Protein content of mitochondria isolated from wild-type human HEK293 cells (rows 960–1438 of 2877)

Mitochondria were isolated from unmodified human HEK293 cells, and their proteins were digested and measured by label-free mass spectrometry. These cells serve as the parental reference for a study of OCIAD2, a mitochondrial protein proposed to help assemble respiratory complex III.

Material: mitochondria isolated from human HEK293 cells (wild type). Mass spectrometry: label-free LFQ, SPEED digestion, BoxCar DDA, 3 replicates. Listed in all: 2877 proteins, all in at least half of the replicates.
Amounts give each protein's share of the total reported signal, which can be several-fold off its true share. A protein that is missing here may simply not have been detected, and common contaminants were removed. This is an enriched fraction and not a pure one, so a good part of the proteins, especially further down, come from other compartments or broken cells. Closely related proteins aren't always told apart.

gene	protein id	share (%)	usual location
CAB39	Q9Y376	0.014	cytoplasm
DRG1	Q9Y295	0.014	nucleus and cytoplasm
SEPTIN8	Q92599	0.014	cytoplasm and cytoskeleton
PDF	Q9HBH1	0.014	mitochondrion
GRN	P28799	0.014	secreted and lysosome
NCAM1	P13591	0.014	cell membrane and secreted
SRP14	P37108	0.014	cytoplasm
POFUT1	Q9H488	0.014	endoplasmic reticulum
EPB41	P11171	0.014	cytoplasm and cytoskeleton
ATP11C	Q8NB49	0.014	cell membrane and endoplasmic reticulum
ACSL4	O60488	0.014	mitochondrion and peroxisome
LAMB1	P07942	0.014	secreted and extracellular space
CHCHD4	Q8N4Q1	0.014	mitochondrion
OLA1	Q9NTK5	0.014	cytoplasm and nucleus
TOP2A	P11388	0.014	cytoplasm and nucleus
LBR	Q14739	0.014	nucleus and endoplasmic reticulum
COQ8B	Q96D53	0.014	mitochondrion and cytoplasm
SPTBN2	O15020	0.014	cytoplasm and cytoskeleton
DARS1	P14868	0.014	cytoplasm and cytosol
DMD	P11532	0.014	cell membrane and sarcolemma
VPS35	Q96QK1	0.014	cytoplasm and membrane
NDUFA11	Q86Y39	0.014	mitochondrion
ACTR2	P61160	0.014	cytoplasm and cytoskeleton
NARS1	O43776	0.014	cytoplasm
EBP	Q15125	0.014	endoplasmic reticulum and nucleus
MOV10	Q9HCE1	0.014	cytoplasm and p-body
DIABLO	Q9NR28	0.014	mitochondrion and cytoplasm
DDX5	P17844	0.014	nucleus and nucleolus
PGRMC2	O15173	0.014	membrane and nucleus
CDK5RAP3	Q96JB5	0.014	endoplasmic reticulum and cytoplasm
MRPS2	Q9Y399	0.014	mitochondrion
HNRNPAB	Q99729	0.014	nucleus and cytoplasm
MRPL24	Q96A35	0.014	mitochondrion
VPS45	Q9NRW7	0.014	Golgi and endosome membrane
LSR	Q86X29	0.014	cell membrane and cell junction
NDUFAF7	Q7L592	0.014	mitochondrion
FBL	P22087	0.014	nucleus and nucleolus
PABPC4	Q13310	0.014	cytoplasm
BAIAP2L1	Q9UHR4	0.014	cytoplasm and cytoskeleton
RDH14	Q9HBH5	0.013	
GNA13	Q14344	0.013	cell membrane and melanosome
BPHL	Q86WA6	0.013	mitochondrion
ARPC4	P59998	0.013	cytoplasm and cytoskeleton
EIF3B	P55884	0.013	cytoplasm and stress granule
RPS27	P42677	0.013	cytoplasm and nucleus
TOMM6	Q96B49	0.013	mitochondrion
GBA1	P04062	0.013	lysosome
SMC4	Q9NTJ3	0.013	nucleus and cytoplasm
LIMA1	Q9UHB6	0.013	cytoplasm and cell junction
POGLUT3	Q7Z4H8	0.013	endoplasmic reticulum
COQ5	Q5HYK3	0.013	mitochondrion
CD276	Q5ZPR3	0.013	membrane
ATP1B1	P05026	0.013	cell membrane and apical cell membrane
PRPF8	Q6P2Q9	0.013	nucleus
SCAMP2	O15127	0.013	Golgi and recycling endosome membrane
ALDH4A1	P30038	0.013	mitochondrion
BAG2	O95816	0.013	
CBR1	P16152	0.013	cytoplasm
P4HA2	O15460	0.013	endoplasmic reticulum
AHCY	P23526	0.013	cytoplasm and melanosome
SMPDL3B	Q92485	0.013	secreted and cell membrane
CALD1	Q05682	0.013	cytoplasm and cytoskeleton
MRPL57	Q9BQC6	0.013	mitochondrion
SNAP23	O00161	0.013	cell membrane and synapse
MINPP1	Q9UNW1	0.013	endoplasmic reticulum and secreted
RHOT1	Q8IXI2	0.013	mitochondrion
ARPC3	O15145	0.013	cytoplasm and cytoskeleton
NAPA	P54920	0.013	cell membrane
RPL28	P46779	0.013	cytoplasm
DDX6	P26196	0.013	cytoplasm and p-body
BTF3	P20290	0.013	cytoplasm and nucleus
DTYMK	P23919	0.013	
RANBP1	P43487	0.013	
DNAJA2	O60884	0.013	membrane
NDUFA12	Q9UI09	0.013	mitochondrion
EMC2	Q15006	0.013	endoplasmic reticulum
MPP7	Q5T2T1	0.013	membrane and lateral cell membrane
PPOX	P50336	0.013	mitochondrion
APEX1	P27695	0.013	nucleus and nucleolus
CTPS1	P17812	0.013	cytoplasm and cytosol
PSIP1	O75475	0.013	nucleus
NECTIN2	Q92692	0.013	cell membrane
NUP210	Q8TEM1	0.013	nucleus and nuclear pore complex
SARS1	P49591	0.013	cytoplasm and nucleus
PTPN1	P18031	0.013	endoplasmic reticulum
MRE11	P49959	0.013	nucleus and chromosome
TRIM4	Q9C037	0.013	cytoplasm
MLEC	Q14165	0.013	endoplasmic reticulum
HIP1	O00291	0.013	cytoplasm and nucleus
GIPC1	O14908	0.013	cytoplasm and membrane
AP2M1	Q96CW1	0.013	cell membrane and membrane
NUP93	Q8N1F7	0.013	nucleus and nuclear pore complex
NIPSNAP3A	Q9UFN0	0.013	cytoplasm and cytosol
RALA	P11233	0.013	cell membrane and cleavage furrow
MRPS33	Q9Y291	0.013	mitochondrion
NDUFA6	P56556	0.013	mitochondrion
EIF3C/EIF3CL	Q99613	0.013	cytoplasm
TXNRD2	Q9NNW7	0.013	mitochondrion
YBEY	P58557	0.013	nucleus
OCLN	Q16625	0.013	cell membrane and cell junction
COA7	Q96BR5	0.013	mitochondrion
PSMA6	P60900	0.012	cytoplasm and nucleus
ADGRL2	O95490	0.012	postsynaptic cell membrane
SURF4	O15260	0.012	endoplasmic reticulum and Golgi
BOLA2	Q9H3K6	0.012	cytoplasm and nucleus
MAVS	Q7Z434	0.012	mitochondrion and peroxisome
TNFRSF10B	O14763	0.012	membrane
MRPL1	Q9BYD6	0.012	mitochondrion
COMTD1	Q86VU5	0.012	membrane
GTF2I	P78347	0.012	cytoplasm and nucleus
TBC1D10B	Q4KMP7	0.012	cytoplasm and cell membrane
PDE12	Q6L8Q7	0.012	mitochondrion
SYNJ2BP	P57105	0.012	mitochondrion
SRPRA	P08240	0.012	endoplasmic reticulum
TPD52	P55327	0.012	
TPBG	Q13641	0.012	cell membrane
COX15	Q7KZN9	0.012	mitochondrion
COA6	Q5JTJ3	0.012	mitochondrion
RAB6A/RAB6B	P20340	0.012	Golgi and cytoplasmic vesicle
SNRPD3	P62318	0.012	cytoplasm and cytosol
SLIT2	O94813	0.012	secreted
HNRNPA0	Q13151	0.012	nucleus
TRMU	O75648	0.012	mitochondrion
TIMM23/TIMM23B	O14925	0.012	mitochondrion
MRPL14	Q6P1L8	0.012	mitochondrion
TIMM17B	O60830	0.012	mitochondrion
FERMT2	Q96AC1	0.012	cytoplasm and cell cortex
LLGL1	Q15334	0.012	early endosome membrane and Golgi
ANXA4	P09525	0.012	zymogen granule membrane
NUP155	O75694	0.012	nucleus and nuclear pore complex
FYN	P06241	0.012	cytoplasm and nucleus
DNAJC10	Q8IXB1	0.012	endoplasmic reticulum
ABR	Q12979	0.012	cell projection and dendritic spine
USP30	Q70CQ3	0.012	mitochondrion
ITGA5	P08648	0.012	cell membrane and cell junction
REEP5	Q00765	0.012	endoplasmic reticulum and sarcoplasmic reticulum membrane
IPO7	O95373	0.012	cytoplasm and nucleus
EXOC7	Q9UPT5	0.012	cytoplasm and cytosol
CTSB	P07858	0.012	lysosome and melanosome
ANP32B	Q92688	0.012	nucleus and cytoplasm
MTIF2	P46199	0.012	mitochondrion
CAPZA2	P47755	0.012	
VPS16	Q9H269	0.012	late endosome membrane and lysosome
MYO18A	Q92614	0.012	Golgi and cytoplasm
B3GAT3	O94766	0.012	Golgi
PAM16	Q9Y3D7	0.012	mitochondrion
PDK3	Q15120	0.012	mitochondrion
H2BC21/H2BC3/H2BC17/…	Q16778	0.012	nucleus and chromosome
IDI1	Q13907	0.012	peroxisome
ATP5MK	Q96IX5	0.012	mitochondrion
GUSB	P08236	0.012	lysosome
RRAS2	P62070	0.012	cell membrane and Golgi
RARS2	Q5T160	0.012	mitochondrion
CTSA	P10619	0.012	lysosome
RBMX/RBMXL1	P38159	0.011	nucleus
NUP133	Q8WUM0	0.011	nucleus and nuclear pore complex
ATP6AP1	Q15904	0.011	endoplasmic reticulum and cytoplasmic vesicle
OXA1L	Q15070	0.011	mitochondrion
NFS1	Q9Y697	0.011	mitochondrion and cytoplasm
RCC1	P18754	0.011	nucleus and chromosome
ABRACL	Q9P1F3	0.011	
GOLGA2	Q08379	0.011	Golgi and endoplasmic reticulum
MRPL23	Q16540	0.011	mitochondrion
NUP205	Q92621	0.011	nucleus and nuclear pore complex
PRXL2A	Q9BRX8	0.011	cytoplasm and secreted
SLC30A1	Q9Y6M5	0.011	cell membrane and basolateral cell membrane
AKR7A2	O43488	0.011	mitochondrion and Golgi
WDR6	Q9NNW5	0.011	cytoplasm
ALDOC	P09972	0.011	
NFU1	Q9UMS0	0.011	mitochondrion and cytoplasm
PFKL	P17858	0.011	cytoplasm
XPNPEP3	Q9NQH7	0.011	mitochondrion and cytoplasm
CSNK2A1	P68400	0.011	nucleus
PTPRF	P10586	0.011	membrane
ARPC2	O15144	0.011	cytoplasm and cytoskeleton
TST	Q16762	0.011	mitochondrion
NARS2	Q96I59	0.011	mitochondrion
EXOC2	Q96KP1	0.011	midbody and midbody ring
PI4K2A	Q9BTU6	0.011	Golgi and membrane raft
ATP5F1EP2/ATP5F1E	Q5VTU8	0.011	mitochondrion
HSPA4	P34932	0.011	cytoplasm
PTP4A1	Q93096	0.011	cell membrane and early endosome
CUTA	O60888	0.011	
STUB1	Q9UNE7	0.011	cytoplasm and nucleus
EFTUD2	Q15029	0.011	nucleus
CD59	P13987	0.011	cell membrane and secreted
PSMA5	P28066	0.011	cytoplasm and nucleus
GCSH	P23434	0.011	mitochondrion
ITGA4	P13612	0.011	membrane
BAX	Q07812	0.011	mitochondrion and cytoplasm
CDKN2A/CDKN2B	P42771	0.011	cytoplasm and nucleus
MDH1	P40925	0.011	cytoplasm and cytosol
TIMMDC1	Q9NPL8	0.011	mitochondrion
PPP2R5D	Q14738	0.011	cytoplasm and nucleus
SEL1L	Q9UBV2	0.011	endoplasmic reticulum
ARPC5L	Q9BPX5	0.011	cytoplasm and cytoskeleton
ABI1	Q8IZP0	0.011	cytoplasm and nucleus
PIGS	Q96S52	0.011	endoplasmic reticulum
PRORP	O15091	0.011	mitochondrion
QSOX2	Q6ZRP7	0.011	membrane and secreted
SFXN3	Q9BWM7	0.011	mitochondrion
RANGAP1	P46060	0.011	cytoplasm and nucleus
PNP	P00491	0.011	cytoplasm
NDUFA2	O43678	0.011	mitochondrion
PI4KA	P42356	0.011	cytoplasm and cell membrane
CNNM3	Q8NE01	0.011	cell membrane
NONO	Q15233	0.011	nucleus and nucleolus
CLIC1	O00299	0.011	nucleus and cytoplasm
STT3B	Q8TCJ2	0.011	endoplasmic reticulum
PIGT	Q969N2	0.011	endoplasmic reticulum
SGSH	P51688	0.011	lysosome
BLMH	Q13867	0.011	cytoplasm and cytoplasmic granule
TM9SF2	Q99805	0.011	endosome membrane and Golgi
NDUFB7	P17568	0.011	mitochondrion
TIMM29	Q9BSF4	0.011	mitochondrion
TMOD3	Q9NYL9	0.011	cytoplasm and cytoskeleton
EMC8	O43402	0.011	endoplasmic reticulum
STIM1	Q13586	0.011	cell membrane and endoplasmic reticulum
SCAMP3	O14828	0.011	membrane
MRPS16	Q9Y3D3	0.011	mitochondrion
NLN	Q9BYT8	0.011	mitochondrion and cytoplasm
VPS29	Q9UBQ0	0.011	cytoplasm and membrane
GOLPH3	Q9H4A6	0.01	Golgi and mitochondrion
AUP1	Q9Y679	0.01	endoplasmic reticulum and lipid droplet
DDX28	Q9NUL7	0.01	nucleus and mitochondrion
EGFR	P00533	0.01	cell membrane and endoplasmic reticulum
CCDC51	Q96ER9	0.01	mitochondrion
PON2	Q15165	0.01	membrane
BCKDK	O14874	0.01	mitochondrion
EIF3A	Q14152	0.01	cytoplasm
AKAP1	Q92667	0.01	mitochondrion
TMED5	Q9Y3A6	0.01	endoplasmic reticulum and Golgi
PRKCA	P17252	0.01	cytoplasm and cell membrane
MRRF	Q96E11	0.01	mitochondrion
NCAPG	Q9BPX3	0.01	nucleus and cytoplasm
SNTB1	Q13884	0.01	cell membrane and sarcolemma
HACL1	Q9UJ83	0.01	peroxisome
SDCBP	O00560	0.01	cell junction and focal adhesion
TUBB2A	Q13885	0.01	cytoplasm and cytoskeleton
EXOC5	O00471	0.01	cytoplasm and midbody
TUBG1/TUBG2	P23258	0.01	cytoplasm and cytoskeleton
NDUFB4	O95168	0.01	mitochondrion
STK26	Q9P289	0.01	cytoplasm and Golgi
ABCC1	P33527	0.01	cell membrane and basolateral cell membrane
ERGIC1	Q969X5	0.01	endoplasmic reticulum and Golgi
SPPL2A	Q8TCT8	0.01	late endosome membrane and lysosome
HIGD2A	Q9BW72	0.01	mitochondrion
MAP1B	P46821	0.01	cytoplasm and cytoskeleton
SPCS2	Q15005	0.01	endoplasmic reticulum
TMT1A	Q9H8H3	0.01	lipid droplet and endoplasmic reticulum
LARP1	Q6PKG0	0.01	cytoplasm and cytoplasmic granule
TPP1	O14773	0.01	lysosome and melanosome
SEC11A	P67812	0.01	endoplasmic reticulum
PYCR1	P32322	0.01	mitochondrion
CSRP2	Q16527	0.01	nucleus
RPL34	P49207	0.01	cytoplasm and cytosol
SMC3	Q9UQE7	0.01	nucleus and chromosome
RAP2C	Q9Y3L5	0.01	cytoplasm and recycling endosome membrane
ABCB1	P08183	0.01	cell membrane and apical cell membrane
LIPA	P38571	0.01	lysosome
DCXR	Q7Z4W1	0.01	membrane
EIF5B	O60841	0.01	cytoplasm
XPO1	O14980	0.01	cytoplasm and nucleus
ERBIN	Q96RT1	0.01	cell junction and hemidesmosome
PACSIN2	Q9UNF0	0.01	cytoplasm and cytoskeleton
SGPL1	O95470	0.01	endoplasmic reticulum
EDC3	Q96F86	0.01	cytoplasm and p-body
TMEM33	P57088	0.01	endoplasmic reticulum and melanosome
RPL29	P47914	0.01	cytoplasm
SNX9	Q9Y5X1	0.01	cytoplasmic vesicle membrane and cell membrane
PLOD3	O60568	0.01	rough endoplasmic reticulum and endoplasmic reticulum
SCPEP1	Q9HB40	0.01	secreted
MPDU1	O75352	0.01	membrane
RAB18	Q9NP72	0.01	endoplasmic reticulum and Golgi
NUDC	Q9Y266	0.01	cytoplasm and cytoskeleton
COX17	Q14061	0.01	mitochondrion and cytoplasm
ARL6IP5	O75915	0.01	endoplasmic reticulum and cell membrane
ELMOD2	Q8IZ81	0.01	
NDUFB5	O43674	0.01	mitochondrion
NDUFA7	O95182	0.0099	mitochondrion
ABCE1	P61221	0.0099	cytoplasm and mitochondrion
KGD4	P82909	0.0099	mitochondrion
ITPR2	Q14571	0.0099	endoplasmic reticulum and cytoplasmic vesicle
ADPGK	Q9BRR6	0.0098	secreted
COQ9	O75208	0.0098	mitochondrion
RPL19	P84098	0.0098	cytoplasm
ATPAF1	Q5TC12	0.0098	mitochondrion
MRPS26	Q9BYN8	0.0098	mitochondrion
NUP214	P35658	0.0097	nucleus and nuclear pore complex
PLOD2	O00469	0.0097	rough endoplasmic reticulum membrane
EIF3F	O00303	0.0097	cytoplasm
TTC19	Q6DKK2	0.0097	mitochondrion
ATP6V0A1	Q93050	0.0097	cytoplasmic vesicle and clathrin-coated vesicle membrane
EPCAM	P16422	0.0096	lateral cell membrane and cell junction
TRIP6	Q15654	0.0096	cytoplasm and cytoskeleton
SNTB2	Q13425	0.0096	membrane and cytoplasmic vesicle
FIBP	O43427	0.0096	nucleus and endomembrane system
GUK1	Q16774	0.0096	photoreceptor inner segment and cytoplasm
NDUFA3	O95167	0.0096	mitochondrion
AAAS	Q9NRG9	0.0095	nucleus and nuclear pore complex
FAM3C	Q92520	0.0095	secreted and cytoplasmic vesicle
MTG1	Q9BT17	0.0095	mitochondrion
LSS	P48449	0.0095	endoplasmic reticulum
USP9X	Q93008	0.0095	cytoplasm and cytosol
NDUFB8	O95169	0.0095	mitochondrion
PSMA2	P25787	0.0095	cytoplasm and nucleus
ITM2B	Q9Y287	0.0094	Golgi and cell membrane
GK/GK3	P32189	0.0094	mitochondrion and nucleus
EMC3	Q9P0I2	0.0094	endoplasmic reticulum
ABCC4	O15439	0.0094	basolateral cell membrane and apical cell membrane
KHDRBS1	Q07666	0.0093	nucleus and cytoplasm
FXN	Q16595	0.0093	mitochondrion and cytoplasm
PRPF19	Q9UMS4	0.0093	nucleus and nucleoplasm
PPP1CC	P36873	0.0093	cytoplasm and nucleus
CDKAL1	Q5VV42	0.0093	endoplasmic reticulum
SRP54	P61011	0.0093	nucleus and cytoplasm
MAIP1	Q8WWC4	0.0093	mitochondrion
HARS1	P12081	0.0093	cytoplasm
UBAP2L	Q14157	0.0093	nucleus and chromosome
MRPL30	Q8TCC3	0.0093	mitochondrion
RPL35A	P18077	0.0093	cytoplasm
PGD	P52209	0.0093	cytoplasm
CERS2	Q96G23	0.0092	endoplasmic reticulum
EIF4G2	P78344	0.0092	
SLC39A10	Q9ULF5	0.0092	cell membrane and apical cell membrane
NRP1	O14786	0.0092	secreted and mitochondrion
MFGE8	Q08431	0.0092	membrane and secreted
EIF2AK2	P19525	0.0092	cytoplasm and nucleus
TRIM28	Q13263	0.0092	nucleus
RPL13A/RPL13AP3	P40429	0.0091	cytoplasm
SMC1A	Q14683	0.0091	nucleus and chromosome
SLC1A4	P43007	0.0091	membrane and melanosome
FUCA1	P04066	0.0091	lysosome
PALS1	Q8N3R9	0.0091	Golgi and cell membrane
SLC27A2	O14975	0.0091	endoplasmic reticulum and peroxisome
MBLAC2	Q68D91	0.0091	endoplasmic reticulum and cell membrane
TFB2M	Q9H5Q4	0.009	mitochondrion
MARS2	Q96GW9	0.009	mitochondrion
RAB23	Q9ULC3	0.009	cell membrane and cytoplasm
UQCR10	Q9UDW1	0.009	mitochondrion
RPL31	P62899	0.009	cytoplasm
TKT	P29401	0.009	
EPS15L1	Q9UBC2	0.009	cell membrane and nucleus
SDHC	Q99643	0.009	mitochondrion
ESYT2	A0FGR8	0.009	cell membrane and endoplasmic reticulum
SPR	P35270	0.009	cytoplasm
MRPL27	Q9P0M9	0.0089	mitochondrion
UBE2G2	P60604	0.0089	endoplasmic reticulum and lipid droplet
AGFG1	P52594	0.0089	nucleus and cytoplasmic vesicle
BAZ1B	Q9UIG0	0.0089	nucleus
NDUFB6	O95139	0.0089	mitochondrion
TRIAP1	O43715	0.0089	mitochondrion
LGMN	Q99538	0.0089	lysosome
GXYLT1	Q4G148	0.0089	membrane
LARS2	Q15031	0.0088	mitochondrion
MYDGF	Q969H8	0.0088	secreted and endoplasmic reticulum
SDF2L1	Q9HCN8	0.0088	endoplasmic reticulum
PACSIN3	Q9UKS6	0.0088	cytoplasm and cell membrane
TMEM256	Q8N2U0	0.0088	membrane
STXBP2	Q15833	0.0088	
PDLIM5	Q96HC4	0.0088	postsynaptic density and presynapse
MRPL54	Q6P161	0.0087	mitochondrion
NIBAN1	Q9BZQ8	0.0087	cytoplasm and membrane
DAG1	Q14118	0.0087	secreted and extracellular space
NDUFAF1	Q9Y375	0.0087	mitochondrion
LAMC1	P11047	0.0087	secreted and extracellular space
LIG3	P49916	0.0087	mitochondrion and nucleus
TMTC3	Q6ZXV5	0.0087	membrane and endoplasmic reticulum
UACA	Q9BZF9	0.0087	nucleus and cytoplasm
KHSRP	Q92945	0.0087	nucleus and cytoplasm
YWHAH	Q04917	0.0087	
TTLL12	Q14166	0.0087	cytoplasm and midbody
MRPS14	O60783	0.0086	mitochondrion
TMEM11	P17152	0.0086	mitochondrion
ATP5IF1	Q9UII2	0.0086	mitochondrion
AHSA1	O95433	0.0085	cytoplasm and cytosol
SPTLC1	O15269	0.0085	endoplasmic reticulum
MTFP1	Q9UDX5	0.0085	mitochondrion
OSGEPL1	Q9H4B0	0.0085	mitochondrion
NT5DC3	Q86UY8	0.0085	
HMGB3	O15347	0.0085	nucleus and chromosome
ATP6V1G1	O75348	0.0085	apical cell membrane
COX20	Q5RI15	0.0085	mitochondrion
PIP4K2A	P48426	0.0084	cell membrane and nucleus
HSPH1	Q92598	0.0084	cytoplasm
EIF3I	Q13347	0.0084	cytoplasm
DDX21	Q9NR30	0.0084	nucleus and nucleolus
NHERF1	O14745	0.0084	cytoplasm and apical cell membrane
LRCH2	Q5VUJ6	0.0084	
TDRKH	Q9Y2W6	0.0083	cytoplasm and mitochondrion
CARMIL1	Q5VZK9	0.0083	cytoplasm and cytoskeleton
TMEM109	Q9BVC6	0.0083	nucleus and endoplasmic reticulum
SRPK1	Q96SB4	0.0083	cytoplasm and nucleus
MRPL52	Q86TS9	0.0083	mitochondrion
ITGAV	P06756	0.0083	cell membrane and cell junction
AIMP1	Q12904	0.0083	nucleus and cytoplasm
EARS2	Q5JPH6	0.0082	mitochondrion
IGF2BP2	Q9Y6M1	0.0082	nucleus and cytoplasm
PFKP	Q01813	0.0082	cytoplasm
EIF3M	Q7L2H7	0.0081	cytoplasm
VAMP3	Q15836	0.0081	early endosome membrane and recycling endosome membrane
PIN1	Q13526	0.0081	nucleus and cytoplasm
SPCS1	Q9Y6A9	0.0081	endoplasmic reticulum
CORO1B	Q9BR76	0.0081	cytoplasm and cytoskeleton
GNAI1	P63096	0.0081	nucleus and cytoplasm
FAHD2A/FAHD2B	Q96GK7	0.008	mitochondrion
MPP2	Q14168	0.008	cytoplasm and cytoskeleton
STK11IP	Q8N1F8	0.008	cytoplasm
NT5C3A	Q9H0P0	0.008	cytoplasm and endoplasmic reticulum
BTF3L4	Q96K17	0.008	
SBDS	Q9Y3A5	0.0079	cytoplasm and nucleus
GTPBP6	O43824	0.0079	
P3H1	Q32P28	0.0079	endoplasmic reticulum and secreted
PSMB2	P49721	0.0079	cytoplasm and nucleus
GOSR1	O95249	0.0079	Golgi
RPL36A	P83881	0.0079	cytoplasm
EPB41L5	Q9HCM4	0.0079	cytoplasm and cell junction
GSTO1	P78417	0.0079	cytoplasm and cytosol
NOLC1	Q14978	0.0078	nucleus and nucleolus
AKAP12	Q02952	0.0078	cytoplasm and cell cortex
CROCC	Q5TZA2	0.0078	cytoplasm and cytoskeleton
NUTF2	P61970	0.0078	cytoplasm and cytosol
MFN2	O95140	0.0078	mitochondrion
GALNT3	Q14435	0.0078	Golgi
M6PR	P20645	0.0078	lysosome
PODXL2	Q9NZ53	0.0077	membrane
GPT2	Q8TD30	0.0077	
TM9SF4	Q92544	0.0077	membrane and Golgi
PCNT	O95613	0.0077	cytoplasm and cytoskeleton
ATP6AP2	O75787	0.0077	endoplasmic reticulum and lysosome
COA4	Q9NYJ1	0.0077	mitochondrion
SCO1	O75880	0.0077	mitochondrion
ERGIC2	Q96RQ1	0.0077	endoplasmic reticulum and Golgi
EMC7	Q9NPA0	0.0076	endoplasmic reticulum
PSMD11	O00231	0.0076	nucleus and cytoplasm
PPFIA1	Q13136	0.0076	cytoplasm and cell cortex
VAMP7	P51809	0.0076	cytoplasmic vesicle and secretory vesicle membrane
CHCHD6	Q9BRQ6	0.0076	mitochondrion
SUMF2	Q8NBJ7	0.0076	endoplasmic reticulum
MTCH1	Q9NZJ7	0.0076	mitochondrion
RMND1	Q9NWS8	0.0075	mitochondrion
COX7C	P15954	0.0075	mitochondrion
CFL2	Q9Y281	0.0075	nucleus and cytoplasm
TEFM	Q96QE5	0.0075	mitochondrion
COA1	Q9GZY4	0.0075	mitochondrion
AP3D1	O14617	0.0075	cytoplasm and Golgi
SCYL2	Q6P3W7	0.0075	cytoplasmic vesicle and clathrin-coated vesicle
COX11	Q9Y6N1	0.0075	mitochondrion
MSH2	P43246	0.0075	nucleus and chromosome
RAB1B	Q9H0U4	0.0074	cytoplasm and membrane
VRK1	Q99986	0.0074	nucleus and cytoplasm
COPG1	Q9Y678	0.0074	cytoplasm and Golgi
MRPL32	Q9BYC8	0.0074	mitochondrion
QRSL1	Q9H0R6	0.0074	mitochondrion
TTYH3	Q9C0H2	0.0074	cell membrane
DNASE2	O00115	0.0074	lysosome
CLASP1	Q7Z460	0.0074	cytoplasm and cytoskeleton
ADAM10	O14672	0.0074	cell membrane and Golgi
HUWE1	Q7Z6Z7	0.0074	cytoplasm and nucleus
ATP6V0D1	P61421	0.0074	membrane and lysosome
BTN2A1	Q7KYR7	0.0073	membrane
RDH11	Q8TC12	0.0073	endoplasmic reticulum
TRIM25	Q14258	0.0073	cytoplasm and stress granule
PIN4	Q9Y237	0.0073	nucleus and nucleolus
PSMC4	P43686	0.0073	cytoplasm and nucleus
GATB	O75879	0.0073	mitochondrion
DHRS4/DHRS4L2	Q9BTZ2	0.0073	peroxisome and nucleus
FLAD1	Q8NFF5	0.0073	mitochondrion and cytoplasm
EPHA2	P29317	0.0073	cell membrane and cell projection
MCCC1	Q96RQ3	0.0073	mitochondrion
STRN	O43815	0.0073	cytoplasm and membrane
DHRS7	Q9Y394	0.0073	endoplasmic reticulum
ECSIT	Q9BQ95	0.0073	cytoplasm and nucleus
MRPL42	Q9Y6G3	0.0073	mitochondrion
AARS1	P49588	0.0073	cytoplasm and nucleus
ARCN1	P48444	0.0073	cytoplasm and Golgi
GRB2	P62993	0.0073	nucleus and cytoplasm
DDX17	Q92841	0.0073	nucleus and nucleolus
TUBGCP2	Q9BSJ2	0.0072	cytoplasm and cytoskeleton